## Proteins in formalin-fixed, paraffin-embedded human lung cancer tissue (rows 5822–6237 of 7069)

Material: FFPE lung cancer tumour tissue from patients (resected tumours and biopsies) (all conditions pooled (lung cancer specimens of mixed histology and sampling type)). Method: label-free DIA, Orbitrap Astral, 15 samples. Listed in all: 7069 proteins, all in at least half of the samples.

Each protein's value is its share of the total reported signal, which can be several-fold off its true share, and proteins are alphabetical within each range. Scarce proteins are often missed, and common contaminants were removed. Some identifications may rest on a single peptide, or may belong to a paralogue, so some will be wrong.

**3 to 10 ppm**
gene,description
ABCA1,Phospholipid-transporting ATPase ABCA1
ABCC3,ATP-binding cassette sub-family C member 3
ABI2,Abl interactor 2
ACACA,Acetyl-CoA carboxylase 1
ADARB1,Double-stranded RNA-specific editase 1
AGAP2,"Arf-GAP with GTPase, ANK repeat and PH domain-containing protein 2"
AKAP1,"A-kinase anchor protein 1, mitochondrial"
AKR1C2,Aldo-keto reductase family 1 member C2
ANAPC1,Anaphase-promoting complex subunit 1
ANKRD54,Ankyrin repeat domain-containing protein 54
AP4E1,AP-4 complex subunit epsilon-1
APTX,Aprataxin
ARAP3,"Arf-GAP with Rho-GAP domain, ANK repeat and PH domain-containing protein 3"
ARHGAP31,Rho GTPase-activating protein 31
ARHGAP35,Rho GTPase-activating protein 35
ARHGEF10L,Rho guanine nucleotide exchange factor 10-like protein
ARHGEF40,Rho guanine nucleotide exchange factor 40
ARID4A,AT-rich interactive domain-containing protein 4A
ARID5B,AT-rich interactive domain-containing protein 5B
ARMC9,LisH domain-containing protein ARMC9
ARMCX1,Armadillo repeat-containing X-linked protein 1
ASAP2,"Arf-GAP with SH3 domain, ANK repeat and PH domain-containing protein 2"
ATE1,Arginyl-tRNA--protein transferase 1
ATG4B,Cysteine protease ATG4B
ATL1,Atlastin-1
ATP6V0A2,V-type proton ATPase 116 kDa subunit a 2
ATPAF2,ATP synthase mitochondrial F1 complex assembly factor 2
ATRX,Transcriptional regulator ATRX
ATXN1,Ataxin-1
AZI2,5-azacytidine-induced protein 2
B3GNT2,"N-acetyllactosaminide beta-1,3-N-acetylglucosaminyltransferase 2"
BCL3,B-cell lymphoma 3 protein
BIRC6,Dual E2 ubiquitin-conjugating enzyme/E3 ubiquitin-protein ligase BIRC6
BRD2,Bromodomain-containing protein 2
BYSL,Bystin
C16orf91,chromosome 16 open reading frame 91
C1orf35,chromosome 1 open reading frame 35
C6orf132,Uncharacterized protein C6orf132
CA5B,"Carbonic anhydrase 5B, mitochondrial"
CACUL1,CDK2-associated and cullin domain-containing protein 1
CALB2,Calretinin
CAMSAP3,Calmodulin-regulated spectrin-associated protein 3
CASC3,Protein CASC3
CASP10,Caspase-10
CASP2,Caspase-2
CASP8,Caspase-8
CCDC134,Coiled-coil domain-containing protein 134
CCDC150,Coiled-coil domain-containing protein 150
CCL18,C-C motif chemokine 18
CCN1,CCN family member 1
CCN2,CCN family member 2
CD1A,T-cell surface glycoprotein CD1a
CD274,Programmed cell death 1 ligand 1
CD3E,T-cell surface glycoprotein CD3 epsilon chain
CDC123,Translation initiation factor eIF2 assembly protein
CDH3,Cadherin-3
CDK1,Cyclin-dependent kinase 1
CDK16,Cyclin-dependent kinase 16
CDK6,Cyclin-dependent kinase 6
CDR2L,Cerebellar degeneration-related protein 2-like
CDYL,Chromodomain Y-like protein
CEMIP2,Cell surface hyaluronidase CEMIP2
CEP43,Centrosomal protein 43
CFP,Properdin
CHM,Rab proteins geranylgeranyltransferase component A 1
CHRD,Chordin
CHST7,Carbohydrate sulfotransferase 7
CLASP2,CLIP-associating protein 2
CLCN6,H(+)/Cl(-) exchange transporter 6
CLDN5,Claudin-5
CLDND1,Claudin domain-containing protein 1
CLEC3B,Tetranectin
CLIP2,CAP-Gly domain-containing linker protein 2
CNOT11,CCR4-NOT transcription complex subunit 11
COA4,"Cytochrome c oxidase assembly factor 4 homolog, mitochondrial"
COG6,Conserved oligomeric Golgi complex subunit 6
COPZ2,Coatomer subunit zeta-2
COX17,Cytochrome c oxidase copper chaperone
CPS1,"Carbamoyl-phosphate synthase [ammonia], mitochondrial"
CPSF4,Cleavage and polyadenylation specificity factor subunit 4
CRYZL1,Quinone oxidoreductase-like protein 1
CSPG4,Chondroitin sulfate proteoglycan 4
CTIF,CBP80/20-dependent translation initiation factor
CTSO,Cathepsin O
CWC22,Pre-mRNA-splicing factor CWC22 homolog
DAPP1,Dual adapter for phosphotyrosine and 3-phosphotyrosine and 3-phosphoinositide
DCP1A,mRNA-decapping enzyme 1A
DDA1,DET1- and DDB1-associated protein 1
DDR1,Epithelial discoidin domain-containing receptor 1
DEGS1,Sphingolipid delta(4)-desaturase DES1
DENND1A,DENN domain-containing protein 1A
DHODH,"Dihydroorotate dehydrogenase (quinone), mitochondrial"
DHRS3,Short-chain dehydrogenase/reductase 3
DHX29,ATP-dependent RNA helicase DHX29
DKK2,Dickkopf-related protein 2
DNAJB4,DnaJ homolog subfamily B member 4
DNASE1L1,Deoxyribonuclease-1-like 1
DNTTIP1,Deoxynucleotidyltransferase terminal-interacting protein 1
DOCK6,Dedicator of cytokinesis protein 6
DPCD,Protein DPCD
DSN1,Kinetochore-associated protein DSN1 homolog
DUOX1,Dual oxidase 1
DUS3L,tRNA-dihydrouridine(47) synthase [NAD(P)(+)]-like
E2F4,Transcription factor E2F4
EBI3,Interleukin-27 subunit beta
EIF2B4,Translation initiation factor eIF2B subunit delta
EIF4ENIF1,Eukaryotic translation initiation factor 4E transporter
ELOA,Elongin-A
EMC3,ER membrane protein complex subunit 3
ERBIN,Erbin
ERCC3,General transcription and DNA repair factor IIH helicase/translocase subunit XPB
ERI1,3'-5' exoribonuclease 1
EXOC3L4,Exocyst complex component 3-like protein 4
EXOC6,Exocyst complex component 6
EXOSC1,Exosome complex component CSL4
EXOSC5,Exosome complex component RRP46
F13B,Coagulation factor XIII B chain
FAM162B,Protein FAM162B
FAM3B,Protein FAM3B
FAM91A1,Protein FAM91A1
FAP,Prolyl endopeptidase FAP
FAT1,Protocadherin Fat 1
FBXL18,F-box/LRR-repeat protein 18
FCN3,Ficolin-3
FCSK,L-fucose kinase
FDFT1,Squalene synthase
FLCN,Folliculin
FLYWCH2,FLYWCH family member 2
FNBP1L,Formin-binding protein 1-like
FOCAD,Focadhesin
FOXRED1,FAD-dependent oxidoreductase domain-containing protein 1
FPR1,fMet-Leu-Phe receptor
FRZB,Secreted frizzled-related protein 3
FSTL4,Follistatin-related protein 4
FURIN,Furin
FYB1,FYN-binding protein 1
GALC,Galactocerebrosidase
GBP7,Guanylate-binding protein 7
GDAP2,Ganglioside-induced differentiation-associated protein 2
GDF15,Growth/differentiation factor 15
GDPD3,Lysophospholipase D GDPD3
GGT1,Glutathione hydrolase 1 proenzyme
GMEB2,Glucocorticoid modulatory element-binding protein 2
GNPTG,N-acetylglucosamine-1-phosphotransferase subunit gamma
GOLGB1,Golgin subfamily B member 1
GRAP2,GRB2-related adapter protein 2
GRB7,Growth factor receptor-bound protein 7
GTF2E1,General transcription factor IIE subunit 1
GTF2H4,General transcription factor IIH subunit 4
GTF3C1,General transcription factor 3C polypeptide 1
GZMH,Granzyme H
HAT1,Histone acetyltransferase type B catalytic subunit
HBQ1,Hemoglobin subunit theta-1
HBS1L,HBS1-like protein
HEATR3,HEAT repeat-containing protein 3
HEATR5B,HEAT repeat-containing protein 5B
HECTD4,Probable E3 ubiquitin-protein ligase HECTD4
HELZ2,3'-5' exoribonuclease HELZ2
HMCES,Abasic site processing protein HMCES
HOOK1,Protein Hook homolog 1
HOOK2,Protein Hook homolog 2
HSPA12A,Heat shock 70 kDa protein 12A
HSPA14,Heat shock 70 kDa protein 14
IDI1,Isopentenyl-diphosphate Delta-isomerase 1
IFIT5,Interferon-induced protein with tetratricopeptide repeats 5
IFT140,Intraflagellar transport protein 140 homolog
IGHV3-15,Immunoglobulin heavy variable 3-15
IGLV2-14,Immunoglobulin lambda variable 2-14
IKZF3,Zinc finger protein Aiolos
INTS12,Integrator complex subunit 12
IRAG2,"Inositol 1,4,5-triphosphate receptor associated 2"
IRF2,Interferon regulatory factor 2
ITFG1,T-cell immunomodulatory protein
ITGB6,Integrin beta-6
ITM2B,Integral membrane protein 2B
JAM3,Junctional adhesion molecule C
KCTD10,BTB/POZ domain-containing adapter for CUL3-mediated RhoA degradation protein 3
KIAA0319L,Dyslexia-associated protein KIAA0319-like protein
KIAA0513,Uncharacterized protein KIAA0513
KIAA0930,Uncharacterized protein KIAA0930
KIAA1143,Uncharacterized protein KIAA1143
KIF13A,Kinesin-like protein KIF13A
KIF21A,Kinesin-like protein KIF21A
KLHL22,Kelch-like protein 22
KPNA2,Importin subunit alpha-1
LENG9,Leukocyte receptor cluster member 9
LIG3,DNA ligase 3
LMTK2,Serine/threonine-protein kinase LMTK2
LRRC8A,Volume-regulated anion channel subunit LRRC8A
LRWD1,Leucine-rich repeat and WD repeat-containing protein 1
MACO1,Macoilin
MAGI1,"Membrane-associated guanylate kinase, WW and PDZ domain-containing protein 1"
MAN2A2,Alpha-mannosidase 2x
MAN2C1,Alpha-mannosidase 2C1
MANBAL,Protein MANBAL
MAP4K4,Mitogen-activated protein kinase kinase kinase kinase 4
MBIP,MAP3K12-binding inhibitory protein 1
MCRS1,Microspherule protein 1
MDK,Midkine
MED6,Mediator of RNA polymerase II transcription subunit 6
MEPCE,7SK snRNA methylphosphate capping enzyme
METTL17,"Ribosome assembly protein METTL17, mitochondrial"
MGAT4B,"Alpha-1,3-mannosyl-glycoprotein 4-beta-N-acetylglucosaminyltransferase B"
MGME1,Mitochondrial genome maintenance exonuclease 1
MIEF1,mitochondrial elongation factor 1
MKKS,Molecular chaperone MKKS
MMP19,Matrix metalloproteinase-19
MPG,DNA-3-methyladenine glycosylase
MRFAP1,MORF4 family-associated protein 1
MRM1,"rRNA methyltransferase 1, mitochondrial"
MSH3,DNA mismatch repair protein Msh3
MTCL1,Microtubule cross-linking factor 1
MTMR1,Phosphatidylinositol-3-phosphate phosphatase MTMR1
MTR,Methionine synthase
MYO5B,Unconventional myosin-Vb
NAA20,N-alpha-acetyltransferase 20
NAA38,"N-alpha-acetyltransferase 38, NatC auxiliary subunit"
NAALADL2,Inactive N-acetylated-alpha-linked acidic dipeptidase-like protein 2
NACC1,Nucleus accumbens-associated protein 1
NBEAL1,Neurobeachin-like protein 1
NCBP3,Nuclear cap-binding protein subunit 3
NCKAP5L,Nck-associated protein 5-like
NCOA6,Nuclear receptor coactivator 6
NDEL1,Nuclear distribution protein nudE-like 1
NECTIN4,Nectin-4
NEDD9,Enhancer of filamentation 1
NFRKB,Nuclear factor related to kappa-B-binding protein
NIPAL3,NIPA-like protein 3
NOL8,Nucleolar protein 8
NPRL3,GATOR1 complex protein NPRL3
NQO2,Ribosyldihydronicotinamide dehydrogenase [quinone]
NR2F6,Nuclear receptor subfamily 2 group F member 6
NSUN4,5-cytosine rRNA methyltransferase NSUN4
NTAN1,Protein N-terminal asparagine amidohydrolase
NUP35,Nucleoporin NUP35
OGFOD1,Prolyl 3-hydroxylase OGFOD1
OGFOD3,2-oxoglutarate and iron-dependent oxygenase domain-containing protein 3
OLFM4,Olfactomedin-4
OPTN,Optineurin
ORC4,Origin recognition complex subunit 4
OTULINL,Inactive ubiquitin thioesterase OTULINL
PAFAH2,"Platelet-activating factor acetylhydrolase 2, cytoplasmic"
PALM3,Paralemmin-3
PAM,Peptidyl-glycine alpha-amidating monooxygenase
PATL1,Protein PAT1 homolog 1
PCDH7,Protocadherin-7
PDE6D,"Retinal rod rhodopsin-sensitive cGMP 3',5'-cyclic phosphodiesterase subunit delta"
PEX5,Peroxisomal targeting signal 1 receptor
PGPEP1,Pyroglutamyl-peptidase 1
PHC3,Polyhomeotic-like protein 3
PHLDB2,Pleckstrin homology-like domain family B member 2
PIGK,GPI-anchor transamidase
PIH1D1,PIH1 domain-containing protein 1
PIK3AP1,Phosphoinositide 3-kinase adapter protein 1
PIK3CA,"Phosphatidylinositol 4,5-bisphosphate 3-kinase catalytic subunit alpha isoform"
PIK3CB,"Phosphatidylinositol 4,5-bisphosphate 3-kinase catalytic subunit beta isoform"
PKP1,Plakophilin-1
PKP4,Plakophilin-4
PLXNC1,Plexin-C1
PLXND1,Plexin-D1
PNKP,Bifunctional polynucleotide phosphatase/kinase
POLRMT,"DNA-directed RNA polymerase, mitochondrial"
PPP1R10,Serine/threonine-protein phosphatase 1 regulatory subunit 10
PPP1R12B,Protein phosphatase 1 regulatory subunit 12B
PPP2R1B,Serine/threonine-protein phosphatase 2A 65 kDa regulatory subunit A beta isoform
PPP2R5A,Serine/threonine-protein phosphatase 2A 56 kDa regulatory subunit alpha isoform
PPTC7,Protein phosphatase PTC7 homolog
PRAM1,PML-RARA-regulated adapter molecule 1
PREX1,"Phosphatidylinositol 3,4,5-trisphosphate-dependent Rac exchanger 1 protein"
PRG3,Proteoglycan 3
PRKCH,protein kinase C eta
PRR15,Proline-rich protein 15
PRRC2B,Protein PRRC2B
PTPN7,Tyrosine-protein phosphatase non-receptor type 7
PVR,Poliovirus receptor
QSOX2,Sulfhydryl oxidase 2
RBM26,RNA-binding protein 26
RCOR1,REST corepressor 1
RFC3,Replication factor C subunit 3
RFX5,DNA-binding protein RFX5
RGN,Regucalcin
RHBDD2,Rhomboid domain-containing protein 2
RNASE1,Ribonuclease pancreatic
RNASEL,2-5A-dependent ribonuclease
RNF14,E3 ubiquitin-protein ligase RNF14
RNF170,E3 ubiquitin-protein ligase RNF170
RNF20,E3 ubiquitin-protein ligase BRE1A
RNF220,E3 ubiquitin-protein ligase RNF220
RNMT,mRNA cap guanine-N(7) methyltransferase
ROGDI,Protein rogdi homolog
RPL22L1,Ribosomal protein eL22-like
RPL7L1,Ribosomal protein uL30-like
RPS6KA4,Ribosomal protein S6 kinase alpha-4
RPS6KA5,Ribosomal protein S6 kinase alpha-5
RRM2,Ribonucleoside-diphosphate reductase subunit M2
RTF2,Replication termination factor 2
SARDH,"Sarcosine dehydrogenase, mitochondrial"
SART1,U4/U6.U5 tri-snRNP-associated protein 1
SAXO2,Stabilizer of axonemal microtubules 2
SCAI,Protein SCAI
SCIN,Scinderin
SCRN3,Secernin-3
SDK1,Protein sidekick-1
SDSL,Serine dehydratase-like
SELENOT,Thioredoxin reductase-like selenoprotein T
SEMA4A,Semaphorin-4A
SEPTIN1,Septin-1
SEPTIN4,Septin-4
SERPINA7,Thyroxine-binding globulin
SETD2,Histone-lysine N-methyltransferase SETD2
SFT2D3,Vesicle transport protein SFT2C
SHROOM1,Protein Shroom1
SIPA1L3,Signal-induced proliferation-associated 1-like protein 3
SIRT1,NAD-dependent protein deacetylase sirtuin-1
SIRT5,"NAD-dependent protein deacylase sirtuin-5, mitochondrial"
SLC12A9,Solute carrier family 12 member 9
SLC17A5,Sialin
SLC22A18,solute carrier family 22 member 18
SLC27A2,Long-chain fatty acid transport protein 2
SLC30A9,"Proton-coupled zinc antiporter SLC30A9, mitochondrial"
SLC38A7,Sodium-coupled neutral amino acid transporter 7
SLC4A4,Electrogenic sodium bicarbonate cotransporter 1
SLC9A1,Sodium/hydrogen exchanger 1
SMAD3,Mothers against decapentaplegic homolog 3
SMARCD3,SWI/SNF-related matrix-associated actin-dependent regulator of chromatin subfamily D member 3
SMC2,Structural maintenance of chromosomes protein 2
SMPDL3A,Cyclic GMP-AMP phosphodiesterase SMPDL3A
SNCG,Gamma-synuclein
SPATA5,spermatogenesis associated 5
SPP2,Secreted phosphoprotein 24
SPTLC3,Serine palmitoyltransferase 3
SRGAP2,SLIT-ROBO Rho GTPase-activating protein 2
SSPN,Sarcospan
STAG1,Cohesin subunit SA-1
STAT5B,Signal transducer and activator of transcription 5B
STEAP3,Metalloreductase STEAP3
STRN4,Striatin-4
STX2,Syntaxin-2
SULT1A2,Sulfotransferase 1A2
SUMF1,Formylglycine-generating enzyme
SURF6,Surfeit locus protein 6
SUZ12,Polycomb protein SUZ12
SVEP1,"Sushi, von Willebrand factor type A, EGF and pentraxin domain-containing protein 1"
SYF2,Pre-mRNA-splicing factor SYF2
TAF2,Transcription initiation factor TFIID subunit 2
TAPT1,Transmembrane anterior posterior transformation protein 1 homolog
TARS3,"Threonine--tRNA ligase 2, cytoplasmic"
TASOR,Protein TASOR
TAX1BP1,Tax1-binding protein 1
TBC1D9B,TBC1 domain family member 9B
TFB2M,"Dimethyladenosine transferase 2, mitochondrial"
THOC7,THO complex subunit 7
THUMPD3,tRNA (guanine(6)-N(2))-methyltransferase THUMP3
TIA1,Cytotoxic granule associated RNA binding protein TIA1
TLE1,Transducin-like enhancer protein 1
TLE5,TLE family member 5
TMA16,Translation machinery-associated protein 16
TMCO3,Transmembrane and coiled-coil domain-containing protein 3
TMED8,Protein TMED8
TMEM14C,Transmembrane protein 14C
TMEM177,Transmembrane protein 177
TMEM192,Transmembrane protein 192
TMEM263,Transmembrane protein 263
TNIK,TRAF2 and NCK-interacting protein kinase
TNIP1,TNFAIP3-interacting protein 1
TNRC6B,Trinucleotide repeat-containing gene 6B protein
TNS2,Tensin-2
TP53,Cellular tumor antigen p53
TP53BP1,TP53-binding protein 1
TPST2,Protein-tyrosine sulfotransferase 2
TRAF6,TNF receptor-associated factor 6
TRAPPC12,Trafficking protein particle complex subunit 12
TRAPPC14,Trafficking protein particle complex subunit 14
TRIM14,Tripartite motif-containing protein 14
TRIM16,Tripartite motif-containing protein 16
TRIT1,tRNA dimethylallyltransferase
TRPV2,Transient receptor potential cation channel subfamily V member 2
TSPAN9,Tetraspanin-9
TTC21B,Tetratricopeptide repeat protein 21B
TUBB2B,Tubulin beta-2B chain
TXNDC9,Thioredoxin domain-containing protein 9
TYROBP,TYRO protein tyrosine kinase-binding protein
TYW5,tRNA wybutosine-synthesizing protein 5
UBE2J1,Ubiquitin-conjugating enzyme E2 J1
UBE3B,Ubiquitin-protein ligase E3B
UGGT2,UDP-glucose:glycoprotein glucosyltransferase 2
USP6NL,USP6 N-terminal-like protein
USP8,Ubiquitin carboxyl-terminal hydrolase 8
UTP15,U3 small nucleolar RNA-associated protein 15 homolog
UTP25,U3 small nucleolar RNA-associated protein 25 homolog
VASN,Vasorin
VIPAS39,Spermatogenesis-defective protein 39 homolog
VPS26C,Vacuolar protein sorting-associated protein 26C
VPS39,Vam6/Vps39-like protein
VSIG4,V-set and immunoglobulin domain-containing protein 4
WDR3,WD repeat-containing protein 3
WDR45,WD repeat domain phosphoinositide-interacting protein 4
WDR70,WD repeat-containing protein 70
WDR89,WD repeat-containing protein 89
WNT5A,Protein Wnt-5a
WNT5B,Protein Wnt-5b
WWOX,WW domain-containing oxidoreductase
WWTR1,WW domain-containing transcription regulator protein 1
XIAP,E3 ubiquitin-protein ligase XIAP
YIF1A,Protein YIF1A
YTHDF1,YTH domain-containing family protein 1
ZADH2,zinc binding alcohol dehydrogenase domain containing 2
ZCCHC24,Zinc finger CCHC domain-containing protein 24
ZCCHC8,Zinc finger CCHC domain-containing protein 8
ZDHHC20,Palmitoyltransferase ZDHHC20
ZEB2,Zinc finger E-box-binding homeobox 2
ZKSCAN1,Zinc finger protein with KRAB and SCAN domains 1
ZNF148,Zinc finger protein 148
ZNF263,Zinc finger protein 263
ZNF318,Zinc finger protein 318
ZNF512,Zinc finger protein 512